TMEM256 (Transmembrane protein 256), Homo sapiens [Q8N2U0]

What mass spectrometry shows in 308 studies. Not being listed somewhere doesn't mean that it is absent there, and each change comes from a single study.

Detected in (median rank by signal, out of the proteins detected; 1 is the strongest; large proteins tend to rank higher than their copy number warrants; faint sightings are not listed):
intestine  no. 180 of 2600 (1 study)
skin organoid epidermis  no. 680 of 7100 (1 study)
blastocyst  no. 670 of 5800 (1 study)
microglia  no. 810 of 7200 (1 study)
bone marrow plasma cells  no. 600 of 3900 (1 study)
urine  no. 460 of 2100 (4 studies, 250 to 940)
Huh7 cells (Homo sapiens with Dengue virus)  no. 430 of 1800 (1 study)
right ventricle myocardium  no. 550 of 2600 (1 study)
iPSC-derived microglia  no. 560 of 2600 (2 studies, 340 to 780)
Caco-2 cells  no. 690 of 3900 (2 studies, 470 to 920)
hepatocyte-like cells  no. 650 of 3300 (1 study)
primary hepatocytes  no. 840 of 5400 (2 studies, 580 to 1100)
temporal artery  no. 800 of 4200 (1 study)
bile duct  no. 840 of 4600 (1 study)
Huh7 cells (Homo sapiens with Poliovirus)  no. 540 of 1800 (1 study)
rectal cancer  no. 820 of 4000 (1 study)
small intestine epithelium  no. 400 of 890 (1 study)
occipital artery  no. 890 of 4200 (1 study)
HepaRG cells  no. 700 of 2400 (1 study)
A549-ACE2 cells (Homo sapiens with Severe acute respiratory syndrome-related coronavirus)  no. 1200 of 5700 (1 study)
2-cell embryo  no. 1300 of 6100 (1 study)
CD4+ T cells  no. 1500 of 7700 (1 study)
iPSC-derived cardiomyocytes  no. 1400 of 6300 (4 studies, 540 to 2300)
left ventricle myocardium  no. 910 of 2700 (2 studies, 440 to 1400)
Huh7 cells (Homo sapiens with Zika virus)  no. 760 of 1800 (1 study)
right atrial appendage  no. 1200 of 3900 (1 study)
intestinal organoid monolayers (Homo sapiens with microbial community)  no. 1500 of 6300 (1 study)
CuFi-5 cells  no. 1100 of 3700 (1 study)
feces (microbial community with Homo sapiens)  no. 1000 of 3000 (1 study)
hepatic progenitor cells  no. 1100 of 3400 (1 study)
pancreatic duct-like organoids  no. 1300 of 4200 (1 study)
hepatocytes  no. 1200 of 3800 (6 studies, 330 to 1500)
NCI-H2030 cells  no. 1400 of 5000 (1 study)
colon goblet cells  no. 1700 of 6800 (1 study)
prostate cancer organoids  no. 1800 of 7100 (1 study)
Huh7 cells  no. 1900 of 7400 (7 studies, 760 to 6000)
diffuse intrinsic pontine glioma cells  no. 1300 of 3300 (1 study)
lung adenocarcinoma cells  no. 1800 of 7100 (2 studies, 1200 to 2400)
kidney endothelial cells  no. 2000 of 8500 (1 study)
oocytes  no. 960 of 1900 (1 study)
lung endothelial cells  no. 2000 of 8500 (1 study)
brain microvascular endothelial cells  no. 1800 of 6500 (2 studies, 560 to 3000)
brain endothelial cells  no. 2000 of 8500 (1 study)
liver endothelial cells  no. 2000 of 8400 (1 study)
differentiated neurons  no. 1300 of 3200 (1 study)
HepG2 cells  no. 1900 of 7200 (12 studies, middle half 1300 to 2800)
cultured adipocytes  no. 1800 of 6000 (1 study)
HCC1937 cells  no. 1500 of 4100 (1 study)
BT-20 cells  no. 1400 of 4000 (1 study)
liver  no. 1700 of 5000 (12 studies, middle half 1200 to 3000)
melanoma tumor  no. 1200 of 2700 (1 study)
cardiac endothelial cells  no. 2200 of 8400 (1 study)
transplanted colon organoids  no. 2000 of 6700 (1 study)
epidermis  no. 1000 of 1900 (1 study)
interventricular septum  no. 1800 of 5400 (1 study)
blood outgrowth endothelial cells  no. 2200 of 8300 (1 study)
A549-ACE2 cells (Homo sapiens with Severe acute respiratory syndrome coronavirus 2)  no. 1800 of 5400 (2 studies, 1100 to 2600)
HSC-6 cells  no. 1400 of 3200 (1 study)
skin tumor  no. 2100 of 6500 (1 study)
keratinocytes  no. 1600 of 4000 (3 studies, 1600 to 2600)
thoracic aorta  no. 2200 of 6800 (1 study)
adrenal medulla  no. 1300 of 2400 (1 study)
HepAD38 cells  no. 1800 of 4400 (1 study)
A549-ACE2 cells  no. 2000 of 5400 (2 studies, 1400 to 2600)
MKN45 cells  no. 1300 of 2400 (1 study)
organotypic epidermis  no. 2200 of 6700 (1 study)
peripheral blood AML blasts  no. 2000 of 5500 (1 study)
brain  no. 1900 of 4900 (2 studies, 500 to 3400)
bronchial epithelial cells  no. 2100 of 5500 (1 study)
pancreas  no. 2100 of 5500 (2 studies, 490 to 3700)
22Rv1 cells  no. 2100 of 5600 (4 studies, 1700 to 3200)
HFE145 cells  no. 1400 of 2400 (1 study)
HEK293T cells  no. 2300 of 6300 (14 studies, middle half 1600 to 3300)
NUGC-4 cells  no. 1400 of 2300 (1 study)
iPSC-derived neurons  no. 2500 of 7500 (4 studies, 1900 to 5700)
VCaP cells  no. 2400 of 7100 (1 study)
breast  no. 2500 of 7300 (1 study)
A549 cells (Homo sapiens with Severe acute respiratory syndrome coronavirus 2)  no. 1800 of 3600 (1 study)
endothelial colony forming cells  no. 2700 of 8300 (1 study)
NCI-H292 cells  no. 2300 of 6000 (1 study)
SK-HEP-1 cells  no. 1800 of 3600 (1 study)
bronchial epithelial cells (Homo sapiens with Severe acute respiratory syndrome-related coronavirus)  no. 2200 of 5400 (1 study)
left ventricle  no. 2200 of 5000 (5 studies, 1300 to 3200)
colon organoids  no. 2300 of 5400 (2 studies, 1600 to 2900)
heart  no. 2000 of 4200 (1 study)
induced pluripotent stem cells  no. 2700 of 7800 (8 studies, middle half 1600 to 3500)
MDA-MB-415 cells  no. 2000 of 4000 (1 study)
paraganglioma  no. 1800 of 3500 (1 study)
HUVEC  no. 2900 of 8500 (3 studies, 2600 to 3900)
bronchial epithelial cells (Homo sapiens with Severe acute respiratory syndrome coronavirus 2)  no. 2300 of 5400 (1 study)
intracellular in epithelial cells (Pseudomonas aeruginosa with Homo sapiens)  no. 2000 of 4200 (1 study)
HEK293 Flp-In cells  no. 2900 of 8400 (1 study)
colorectal tumor  no. 2800 of 8000 (2 studies, 2200 to 3400)
MIA PaCa-2 cells  no. 2600 of 6900 (2 studies, 1600 to 3600)
aortic endothelial cells  no. 2900 of 8600 (1 study)
colon  no. 2100 of 4400 (2 studies, 1900 to 2300)
H4 neuroglioma cells  no. 1900 of 3500 (1 study)
sperm  no. 2600 of 6800 (2 studies, 2300 to 2900)
HEK293 cells  no. 2700 of 7100 (21 studies, middle half 1700 to 4000)
enteroids  no. 2600 of 6300 (1 study)
TT cells  no. 3000 of 8100 (1 study)
peripheral blood leukemia cells  no. 2500 of 5600 (3 studies, 2100 to 2600)
heart left ventricle  no. 2700 of 6800 (2 studies, 1500 to 4000)
white matter  no. 1900 of 3100 (2 studies, 1600 to 2100)
RERF-LC-KJ cells  no. 2000 of 3300 (1 study)
patient-derived tumoroids  no. 2800 of 6600 (1 study)
intestinal epithelial cell monolayers  no. 2600 of 5500 (1 study)
U2OS cells  no. 3300 of 8700 (3 studies, 2700 to 3600)
Jurkat cells  no. 3200 of 8400 (3 studies, 2100 to 3800)
ovarian tumor  no. 3200 of 8100 (2 studies, 2000 to 4300)
A549 cells  no. 2400 of 4700 (10 studies, middle half 2000 to 2800)
hepatocyte spheroids  no. 2000 of 3200 (3 studies, 420 to 2500)
HT-29 cells  no. 2900 of 6700 (2 studies, 970 to 4800)
143B cells  no. 2400 of 4500 (1 study)
pancreatic ductal adenocarcinoma xenograft (Homo sapiens with Mus musculus)  no. 1900 of 2800 (1 study)
iPSC-derived endothelial cells  no. 3000 of 6700 (1 study)
high-grade glioma  no. 2400 of 4600 (1 study)
COR-L24 cells  no. 3300 of 8500 (1 study)
MDA-MB-231 cells  no. 2500 of 4900 (5 studies, 1600 to 5100)
kidney  no. 2300 of 3900 (3 studies, 1900 to 3700)
SCC-25 cells  no. 2100 of 3300 (1 study)
kidney cortex  no. 2900 of 6200 (1 study)
LS174T cells  no. 2900 of 6000 (1 study)
skeletal muscle  no. 2100 of 3200 (2 studies, 1400 to 2800)
induced neurons  no. 3200 of 7000 (2 studies, 2200 to 4200)
SK-MEL-28 cells  no. 3200 of 7000 (2 studies, 1900 to 4500)
iPSC-derived cardiac cells  no. 3200 of 6800 (1 study)
PSN1 cells  no. 3700 of 8900 (1 study)
CD34+ bone marrow cells  no. 2600 of 4100 (1 study)
right atrium  no. 2900 of 5300 (1 study)
stem cell-derived cardiomyocyte aggregates  no. 2500 of 4000 (1 study)
T-REx-293 cells  no. 2900 of 5200 (1 study)
EGI-1 cells  no. 3100 of 5800 (1 study)
synovial fibroblasts  no. 3100 of 6000 (1 study)
AGS cells  no. 3300 of 6500 (2 studies, 2800 to 3800)
iPSC-derived astrocytes  no. 3400 of 6800 (3 studies, 360 to 3500)
DKFZ-BT66 cells  no. 3100 of 5700 (1 study)
patient-derived glioblastoma cells  no. 2600 of 4100 (1 study)
A549 cells (Homo sapiens with Influenza A virus)  no. 3000 of 5100 (2 studies, 2900 to 3100)
OV231 cells  no. 3500 of 7200 (1 study)
AML blasts  no. 3200 of 5800 (2 studies, 2800 to 3600)
left atrium  no. 3100 of 5300 (1 study)
SK-OV-3 cells  no. 2900 of 4800 (1 study)
OCI-AML3 cells  no. 3300 of 6000 (1 study)
vertebra  no. 3200 of 5700 (1 study)
UM-UC-3 cells  no. 3100 of 5200 (1 study)
U-87 MG cells  no. 3700 of 7400 (1 study)
MV4-11 cells  no. 3700 of 7400 (3 studies, 1100 to 4100)
bone marrow mesenchymal stromal cells  no. 3300 of 5800 (1 study)
DLD-1 cells  no. 4100 of 8900 (3 studies, 1600 to 4300)
HCT116 cells  no. 3100 of 5300 (10 studies, middle half 2500 to 3900)
U251 cells  no. 3200 of 5200 (1 study)
MCF-7 cells  no. 3800 of 7300 (6 studies, 2400 to 6100)
bladder cancer cell lines  no. 3100 of 4900 (1 study)
proximal tubular epithelial cells  no. 3500 of 6400 (1 study)
monocyte-derived macrophages  no. 3400 of 5900 (3 studies, 1400 to 3600)
HEK293T cells (Homo sapiens with Severe acute respiratory syndrome coronavirus 2)  no. 3300 of 5200 (1 study)
PC-3 cells  no. 3800 of 7200 (4 studies, 3100 to 5100)
HFF-1 cells (Homo sapiens with Human betaherpesvirus 5)  no. 3200 of 5100 (1 study)
cholangiocytes  no. 4000 of 7500 (1 study)
A375 cells  no. 3400 of 5500 (5 studies, 2900 to 4000)
GAMG cells  no. 4000 of 7400 (1 study)
KYSE-270 cells  no. 4200 of 8300 (1 study)
OECM-1 cells  no. 3800 of 6700 (1 study)
MCF10A cells  no. 4100 of 7400 (3 studies, 2100 to 4600)
myotubes  no. 3300 of 4800 (1 study)
THP-1 cells  no. 3400 of 5100 (1 study)
A549 cells (Homo sapiens with Human adenovirus C serotype 5)  no. 3600 of 5600 (1 study)
THP-1 cells (Homo sapiens with Semliki Forest virus)  no. 3400 of 4900 (1 study)
PNT1A cells  no. 3600 of 5300 (1 study)
fibroblasts  no. 4300 of 7600 (1 study)
DKFZ-BT40 cells  no. 3800 of 5600 (1 study)
RKO cells  no. 4400 of 7400 (1 study)
hepatic stellate cells  no. 4100 of 6400 (1 study)
Kasumi-1 cells  no. 4000 of 5900 (1 study)
SU.86.86 cells  no. 4700 of 7900 (1 study)
SKOV3-IP1 cells  no. 4200 of 6300 (1 study)
HaCaT cells  no. 5000 of 9000 (2 studies, 4400 to 5600)
SH-SY5Y cells  no. 4900 of 8600 (2 studies, 4400 to 5400)
prostate cancer cells  no. 4800 of 8400 (2 studies, 4400 to 5300)
OVCAR-3 cells  no. 4900 of 8700 (2 studies, 4300 to 5600)
HFF-1 cells  no. 4500 of 7200 (2 studies, 3400 to 5600)
SK-N-BE(2) cells  no. 4100 of 6000 (1 study)
dermal fibroblasts  no. 4700 of 7200 (2 studies, 4000 to 5300)
SW480 cells  no. 4900 of 7800 (2 studies, 3800 to 6000)
cultured cancer cells  no. 5000 of 8300 (1 study)
trophectoderm-like cells  no. 5400 of 8600 (1 study)
embryoid bodies  no. 5800 of 9000 (1 study)
foreskin fibroblasts  no. 5800 of 8800 (1 study)
PANC-1 cells  no. 5800 of 8400 (1 study)
head and neck squamous cell carcinoma tumor  no. 6100 of 9200 (1 study)
NCI-H660 cells  no. 6200 of 9500 (1 study)
SW1463 cells  no. 5900 of 8600 (1 study)
IMR-90 cells  no. 6000 of 8800 (1 study)
embryonic stem cells  no. 6100 of 9000 (1 study)

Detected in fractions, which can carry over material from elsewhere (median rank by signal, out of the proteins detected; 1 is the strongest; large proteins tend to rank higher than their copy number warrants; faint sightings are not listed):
induced pluripotent stem cells, mitochondria-enriched membranes  no. 47 of 3300 (1 study)
Jurkat cells, SMA-resistant membranes  no. 50 of 1500 (1 study)
U2OS cells, mitochondrial membranes  no. 150 of 3600 (1 study)
K562 cells, SMA-resistant membranes  no. 81 of 710 (1 study)
C91/PL cells, virions (Homo sapiens with Human T-lymphotropic virus 1)  no. 150 of 2100 (1 study)
NALM-6 cells, SMA-resistant membranes  no. 82 of 580 (1 study)
umbilical vein endothelial cells, mitochondria  no. 280 of 2900 (1 study)
urine, extracellular vesicles  no. 210 of 1700 (5 studies, 170 to 430)
ARPE-19 cells, late endosomes  no. 280 of 2400 (1 study)
umbilical vein endothelial cells, mitochondria (Homo sapiens with Acinetobacter baumannii)  no. 420 of 2600 (1 study)
HL-60 cells, SMA-resistant membranes  no. 350 of 1400 (1 study)
U2OS cells, mitochondria-enriched membranes  no. 660 of 3900 (1 study)
NCI-H358 tumoroids, extracellular matrix extract  no. 570 of 2500 (1 study)
K562 cells, mitochondria insoluble fraction  no. 640 of 2700 (1 study)
KG-1a cells, SMA-resistant membranes  no. 650 of 2700 (1 study)
HEK293T cells, mitochondria  no. 690 of 2700 (1 study)
myeloma plasma cells, cell surface  no. 600 of 2000 (1 study)
K562 cells, mitochondria soluble fraction  no. 640 of 2200 (1 study)
HEK293 cells, mitochondria  no. 740 of 2700 (3 studies, 130 to 1500)
NCCIT cells, membranes  no. 980 of 3400 (1 study)
MDA-MB-231 cells, membranes  no. 1200 of 4300 (1 study)

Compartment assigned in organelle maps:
nucleus (UniProt gives membrane)  HEK293 cells
mitochondrion (UniProt gives membrane)  SGBS adipocytes

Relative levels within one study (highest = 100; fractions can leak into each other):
hepatocytes 100, Kupffer cells 78, hepatic stellate cells 8, liver sinusoidal endothelial cells 2
TT cells 100, COR-L24 cells 79, KYSE-270 cells 40, SU.86.86 cells 29
fractions of trophectoderm stem cells: nanovesicles 100, whole 28
HuH-1 cells 100, PLC/PRF/5 cells 82, HepG2 cells 71, Huh7 cells 69, down to PH5CH hepatocytes 20
HuH-1 cells 100, PLC/PRF/5 cells 81, HepG2 cells 71, Huh7 cells 68, down to PH5CH cells 20
fractions of MDA-MB-231 cells: motile vesicles 100, blebbisomes 80, large extracellular vesicles 22, small extracellular vesicles 2

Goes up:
4 Gy ionizing radiation vs unirradiated, both PRDX6 knockdown [human A549 lung carcinoma cells]: 1.6× (n=3)
30 days of differentiation vs undifferentiated stem cells [human neocortex-derived neuroepithelial stem cell cultures]: 3.7× (n=3)
60 days of differentiation vs undifferentiated stem cells [human neocortex-derived neuroepithelial stem cell cultures]: 8× (n=3)
90 days of differentiation vs undifferentiated stem cells [human neocortex-derived neuroepithelial stem cell cultures]: 8.4× (n=3)
120 days of differentiation vs undifferentiated stem cells [human neocortex-derived neuroepithelial stem cell cultures]: 7.6× (n=2)
rosiglitazone vs solvent control [adipocytes differentiated in culture from stromal vascular fraction cells of human subcutaneous adipose tissue]: 2.7× (n=7)
chronic heat stress 39 °C for 4 days vs 37 °C, wild type [human HEK293T cells]: 1.8× (n=3)
FAM134C-GFP expression vs wild type [human H9 embryonic stem cell-derived induced neurons at day 12 of differentiation]: 1.5× (n=3)
day 7 of neuronal induction vs undifferentiated iPSCs [human iPSC-derived cells carrying doxycycline-inducible NGN2, cultured feeder-free]: 2× (n=3)
day 14 of neuronal induction vs undifferentiated iPSCs [human iPSC-derived cells carrying doxycycline-inducible NGN2, cultured feeder-free]: 1.8× (n=3)
compound T (48 h) vs DMSO [human LNCaP cells]: 2.5× (n=3)
β-boswellic acid (50 µM, 48 h) vs untreated [human PC-3 prostate cancer cells]: 1.6× (n=3)
hypoxia vs normoxia, both at pH 7.4 [human SW1222 colorectal cancer cells]: 2.1× (n=3)

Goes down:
PRDX6 knockdown vs control siRNA [human A549 lung carcinoma cells]: 1.8× (n=3)
triple-negative breast tumor vs matched adjacent non-tumor tissue [surgically resected breast tissue from patients with triple-negative breast cancer]: 2.4× (n=9)
cortical organoids (IDMA medium) vs undifferentiated iPSCs [10-week cortical organoids differentiated from human induced pluripotent stem cells vs human induced pluripotent stem cells (UCLiOO017-A-1 line)]: quantified only in iPSC (n=3)
COX6B1 knockout vs wild type [human HEK293 cells]: 1.6× (n=3)
HNF4A DNA-binding domain deletion vs wild type, at day 9 [hepatic progenitor cells (day 9 of differentiation) derived from human embryonic stem cells]: 2.9× (n=4)
HNF4A SUMO consensus motif mutant (K365R, D367A) vs wild type, at day 9 [hepatic progenitor cells (day 9 of differentiation) derived from human embryonic stem cells]: 2× (n=4)
HNF4A DNA-binding domain deletion vs wild type, at day 16 [immature hepatocytes (day 16 of differentiation) derived from human embryonic stem cells]: 4.6× (n=4)
two weeks vs one week in culture, untreated [3D spheroids of primary human hepatocytes]: 2.5× (n=3)
25 µM mitragynine (24 h) vs DMSO vehicle [human HT-29 colorectal adenocarcinoma cells]: 2.8× (n=5)
FAM134A/B/C, TEX264 and CCPG1 quintuple knockout vs wild type [day-12 induced neurons derived from human H9 embryonic stem cells]: 1.4× (n=3)
Crohn's disease vs healthy control [intestinal biopsies (ileum or colon) from newly diagnosed, treatment-naive patients and healthy controls]: 1.5× (n=67)
IGF1 supplementation vs none, day 3 of differentiation [primary human myotubes differentiated in culture from skeletal muscle myoblasts in serum-free medium]: 1.5× (n=4)
IGF1 supplementation vs none, day 9 of differentiation [primary human myotubes differentiated in culture from skeletal muscle myoblasts in serum-free medium]: 2.1× (n=4)
PC3 prostate cancer cells vs benign RWPE-1 cells, both in MEM [human PC3 prostate cancer cells vs human RWPE-1 benign prostate epithelial cells]: 2× (n=3)
olaparib plus abiraterone (24 h) vs untreated [patient-derived organoids from metastatic prostate cancer (line B110L)]: 1.8× (n=2)
olaparib plus abiraterone vs olaparib alone (24 h) [patient-derived organoids from metastatic prostate cancer (line B110L)]: 1.8× (n=2)
10 µM TBBPA vs DMSO (4 days) [in vitro differentiated human SGBS adipocytes]: 1.7× (n=4)
10 µM TBBPS vs DMSO (4 days) [in vitro differentiated human SGBS adipocytes]: 1.8× (n=4)
10 µM TCBPS vs DMSO (4 days) [in vitro differentiated human SGBS adipocytes]: 1.7× (n=4)
500 nM decitabine vs untreated [human SKOV3-IP1 ovarian cancer cells]: 2.1× (n=3)

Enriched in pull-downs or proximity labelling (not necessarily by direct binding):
CD47 pull-down vs control vector [anti-HA pull-downs from human glioblastoma cells]: quantified only in CD47 full length (n=3)
TOMM22-FLAG pull-down vs empty vector pull-down [anti-FLAG pull-downs from mitochondria of human HEK293T cells]: 2× (n=4)
673A-Ald probe pull-down vs DMSO no-probe control [streptavidin pull-downs from human cells with doxycycline-induced NRAS Q61R expression after 14 days of senescence induction]: quantified only in 673A-Ald probe (n=4)
3D spheres enriched for cancer stem cells vs adherent 2D culture [primary high-grade serous ovarian cancer cells derived from patient ascites and cultured ex vivo]: 2.8× (n=10)

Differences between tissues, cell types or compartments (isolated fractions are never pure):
density fraction 4 (endo-lysosomal-enriched EVs) vs fraction 1 (plasma membrane-enriched EVs) [extracellular vesicles isolated by density gradient from postmortem brain tissue of individuals with Alzheimer's disease]: 2.6× higher (n=8)
density fraction 7 (mitochondria-enriched EVs) vs fraction 4 (endo-lysosomal-enriched EVs) [extracellular vesicles isolated by density gradient from postmortem brain tissue of individuals with Alzheimer's disease]: 5.1× higher (n=8)
density fraction 8 vs fraction 1 [extracellular vesicles isolated by density gradient from postmortem brain tissue of individuals with Alzheimer's disease]: 5.7× higher (n=5)
cultured fibroblasts vs cultured keratinocytes [Homo sapiens]: 2.5× lower (n=5)
FOXJ1-positive vs FOXJ1-negative epithelium [laser-microdissected epithelial cells from human fallopian tube lesions and high-grade serous carcinoma]: 1.6× higher (n=25)
hepatic stellate cells vs hepatocytes [Homo sapiens]: 11× lower (n=3)
HepG2 cells vs PH5CH hepatocytes [Homo sapiens]: 3.5× higher (n=3)
HLE cells vs PH5CH hepatocytes [Homo sapiens]: 2.4× higher (n=3)
liver sinusoidal endothelial cells vs hepatocytes [Homo sapiens]: 54× lower (n=3)
MoVes vs small EVs [extracellular vesicles from human MDA-MB-231 breast cancer cells]: 30× higher (n=3)
nucleus vs whole cell input [human neural stem cells]: 1.8× lower (n=4)
SCC-25 cells vs HSC-6 cells [Homo sapiens]: 2.1× lower (n=3)
extruded nanovesicles vs whole cell lysate [Homo sapiens trophectoderm stem cells]: 3.1× higher (n=5)

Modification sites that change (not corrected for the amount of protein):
K43 acetylation (Q8N2U0): KANSL2 knockout vs wild type [human JJN3 multiple myeloma cells]: 2.1× lower (n=4)